NUDT18 (8-oxo-dGDP phosphatase NUDT18) in Homo sapiens

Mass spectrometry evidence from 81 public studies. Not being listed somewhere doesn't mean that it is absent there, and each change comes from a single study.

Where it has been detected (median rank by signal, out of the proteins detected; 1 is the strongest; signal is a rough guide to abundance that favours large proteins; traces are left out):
- head and neck squamous cell carcinoma tumor  rank 1700 of 9200 (1 study)
- skin fibroblasts  rank 2500 of 7300 (2 studies, 1900 to 3100)
- GAMG cells  rank 2800 of 6600 (1 study)
- sperm  rank 2800 of 6800 (2 studies, 2800 to 2900)
- jejunal enterocytes  rank 2900 of 6200 (1 study)
- granulosa cells  rank 2900 of 5700 (1 study)
- iPSC-derived microglia  rank 3100 of 6500 (1 study)
- hippocampus  rank 2900 of 5300 (1 study)
- CA1 region of hippocampus  rank 2900 of 5300 (1 study)
- breast tumor  rank 2900 of 4900 (1 study)
- glioblastoma  rank 3800 of 8300 (2 studies)
- Hs 578T cells  rank 3100 of 5500 (1 study)
- neutrophils  rank 3000 of 5000 (1 study)
- AML cells  rank 3500 of 6600 (1 study)
- THP-1 macrophages  rank 3200 of 5500 (2 studies, 2700 to 3800)
- IMR-90 cells  rank 3800 of 7500 (1 study)
- blood neutrophils  rank 3000 of 4800 (2 studies, 2900 to 3100)
- microglia  rank 3800 of 7200 (1 study)
- leukemic stem/progenitor cells  rank 4000 of 7800 (1 study)
- cerebral organoids  rank 3500 of 6100 (1 study)
- jejunal mucosa  rank 3700 of 6400 (1 study)
- MCF-7 cells  rank 3900 of 6700 (2 studies, 2200 to 5500)
- transplanted colon organoids  rank 3900 of 6700 (1 study)
- BT-549 cells  rank 4200 of 7500 (1 study)
- OPM-2 cells  rank 4500 of 8100 (1 study)
- iPSC-derived macrophages  rank 4900 of 9100 (1 study)
- endothelial colony forming cells  rank 4600 of 8300 (1 study)
- skin organoid epidermis  rank 4300 of 7100 (1 study)
- prostate cancer organoids  rank 4300 of 7100 (1 study)
- MV4-11 cells  rank 4400 of 7400 (3 studies, 3900 to 5400)
- jejunal enteroids  rank 4200 of 6700 (1 study)
- MDA-MB-231 cells  rank 3900 of 5700 (1 study)
- pancreatic islets  rank 4400 of 6900 (1 study)
- white matter  rank 4500 of 6900 (1 study)
- LNCaP cells  rank 5100 of 8800 (1 study)
- exocrine pancreas  rank 4500 of 6700 (1 study)
- mobilized peripheral blood CD34+ cells  rank 5000 of 8300 (1 study)
- HCT116 cells  rank 5000 of 7900 (2 studies, 4900 to 5000)
- NCI-H929 cells  rank 5300 of 8500 (1 study)
- A549 cells  rank 5100 of 7900 (7 studies, 4000 to 5900)
- Jurkat cells  rank 5100 of 7600 (2 studies, 4800 to 5400)
- SW620 cells  rank 5200 of 7900 (1 study)
- 1321N1 cells  rank 6200 of 11000 (1 study)
- medulloblastoma  rank 5400 of 8200 (1 study)
- medulloblastoma tumor  rank 5500 of 8300 (1 study)
- HaCaT cells  rank 5600 of 8400 (1 study)
- SW480 cells  rank 5400 of 7900 (1 study)
- lymphoma cell lines  rank 5900 of 9100 (1 study)
- prefrontal cortex  rank 5800 of 8500 (1 study)
- lung endothelial cells  rank 5800 of 8500 (1 study)
- blood outgrowth endothelial cells  rank 5800 of 8300 (1 study)
- LS180 cells  rank 6800 of 11000 (1 study)
- colorectal tumor  rank 6800 of 10000 (1 study)
- Huh7 cells  rank 7400 of 11000 (1 study)

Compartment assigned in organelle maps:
- cytosol  SGBS preadipocytes

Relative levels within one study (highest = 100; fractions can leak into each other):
- TALL-104 cells 100, Kasumi-10 cells 78, COG-LL-356h cells 75, P12-ICHIKAWA cells 74, down to 697 cells 28

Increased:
- riboflavin-deficient vs 1 µM riboflavin medium, 144 h [human A375 melanoma cells]: 1.6x (n=5)
- bleomycin (60 ug/mL, 72 h) vs DMSO control [human A549 lung adenocarcinoma cells]: 2x (n=5)
- WEHI-092 (10 µM, 6 h) vs DMSO [human DLD-1 colorectal cancer cells]: 1.6x (n=5)
- WEHI-092 (6 h) vs DMSO [human DLD-1 colorectal adenocarcinoma cells]: 1.6x (n=5)
- TM9SF2 knockdown vs non-targeting shRNA control [human H460 lung cancer cells]: 1.5x (n=3)
- gefitinib-resistant HCC827/GR vs parental HCC827 [human HCC827 lung adenocarcinoma cells]: 3.2x (n=3)
- PHD2 and GSTP1 double knockout vs control [human HT29 colorectal cancer cells]: 1.6x (n=3)
- replicative senescent vs proliferative [NP-40-insoluble fraction of human IMR90 lung fibroblasts]: 1.6x (n=4)
- replicative senescent vs proliferative, both ATP-supplemented [NP-40-insoluble fraction of human IMR90 lung fibroblasts]: 2x (n=4)
- replicative senescent vs proliferative [total lysate of human IMR90 lung fibroblasts]: 1.6x (n=4)
- serum starvation (0.01% FBS, 1 day) vs complete medium [proliferative early-passage human IMR90 lung fibroblasts]: 2.5x (n=3)
- replicative senescence vs proliferative cells [human IMR90 lung fibroblasts]: 1.7x (n=4)
- replicative senescence vs proliferative, both treated with 8 uM Bortezomib for 4 h [human IMR90 lung fibroblasts]: 1.6x (n=4)
- day 1 vs day 0 of neuronal differentiation [H9 human embryonic stem cells differentiating into induced neurons by NGN2 induction]: 1.9x (n=2)
- day 2 vs day 0 of neuronal differentiation [H9 human embryonic stem cells differentiating into induced neurons by NGN2 induction]: 4.9x (n=2)
- day 4 vs day 0 of neuronal differentiation [H9 human embryonic stem cells differentiating into induced neurons by NGN2 induction]: 4.7x (n=2)
- day 6 vs day 0 of neuronal differentiation [H9 human embryonic stem cells differentiating into induced neurons by NGN2 induction]: 3.6x (n=2); this study has 3 more such comparisons
- day 7 of neuronal induction vs undifferentiated iPSCs [human iPSC-derived cells carrying doxycycline-inducible NGN2, cultured feeder-free]: quantified only in Day 7 neurons (n=3)
- day 14 of neuronal induction vs undifferentiated iPSCs [human iPSC-derived cells carrying doxycycline-inducible NGN2, cultured feeder-free]: quantified only in Day 14 neurons (n=3)
- day 17 of differentiation vs day 0 [human induced pluripotent stem cells differentiated into keratinocytes in culture]: quantified only in Day 17 (n=5)
- LNCaP prostate cancer cells vs benign RWPE-1 cells, both in MEM [human LNCaP prostate cancer cells vs human RWPE-1 benign prostate epithelial cells]: 2.6x (n=3)
- 10 nM R1881 vs ethanol vehicle [human LNCaP cells grown in charcoal-stripped serum medium]: 1.8x (n=3)
- DOT1L inhibitor plus EZH2 inhibitor vs DMSO [human OCI-Ly18 diffuse large B cell lymphoma cells]: 1.7x (n=4)
- doxycycline-induced CDS2 knockout vs DMSO vehicle [human OMM2.5 uveal melanoma cells expressing Cas9 with a doxycycline-inducible CDS2 sgRNA]: 1.3x (n=3)
- RMC-7977 (168 h) vs DMSO [human PANC-1 pancreatic cancer cells]: 2.9x (n=3)
- JWJ-01-306 (5 days) vs DMSO [human pancreatic ductal adenocarcinoma cells]: 1.6x (n=3)
- PC3 prostate cancer cells vs benign RWPE-1 cells, both in MEM [human PC3 prostate cancer cells vs human RWPE-1 benign prostate epithelial cells]: 2x (n=3)
- differentiation for 10 days vs undifferentiated, wild type [human SH-SY5Y neuroblastoma cells]: 1.8x (n=3)
- DOT1L inhibitor plus EZH2 inhibitor vs DMSO [human SU-DHL-6 diffuse large B cell lymphoma cells]: 1.8x (n=4)
- temozolomide for 10 days vs untreated [human U251 glioblastoma cells under continuous temozolomide treatment]: 1.5x (n=5)

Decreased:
- EBV infection (4 days) vs uninfected [primary B cells isolated from human peripheral blood and cultured]: 1.7x (n=3)
- EBV infection (7 days) vs uninfected [primary B cells isolated from human peripheral blood and cultured]: 1.7x (n=3)
- DMAG-17 (3 days) vs untreated [proliferative early-passage human IMR90 lung fibroblasts]: 1.6x (n=3)
- iPSC 201B7 vs parental dermal fibroblasts [human induced pluripotent stem cells 201B7 vs human dermal fibroblasts HDF1388 in culture]: quantified only in Fibroblasts (n=3)
- tamoxifen-resistant (TAMR) vs parental, both serum-starved and unstimulated [human MCF7 breast cancer cells]: 2x (n=3)
- 3 nM carfilzomib (16 h) vs DMSO [human OPM2 multiple myeloma cells]: 1.4x (n=3)
- JNJ-64619178 plus indisulam (96 h) vs DMSO [human PSN1 pancreatic cancer cells]: 1.6x (n=8)
- rosiglitazone vs DMSO (8 days) [in vitro differentiated human SGBS adipocytes]: 1.5x (n=3)
- TBXT-inhibiting DARPin D4 vs control DARPin E3_5, both with non-targeting sgRNA [human UM-Chor1 chordoma cells expressing Cas9]: 3.1x (n=3)
- TBXT-inhibiting DARPin D4 vs control DARPin E3_5, both with IGFBP3 knockout [human UM-Chor1 chordoma cells expressing Cas9]: 1.8x (n=3)

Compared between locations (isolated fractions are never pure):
- nucleus vs cytosol, resting cells [Homo sapiens CD4+ T cells]: 4x lower (n=3)
- membrane/organelle fraction vs cytosol, resting cells [Homo sapiens CD4+ T cells]: 2.8x lower (n=3)
- FOXJ1-positive vs FOXJ1-negative epithelium [laser-microdissected epithelial cells from human fallopian tube lesions and high-grade serous carcinoma]: 1.6x higher (n=25)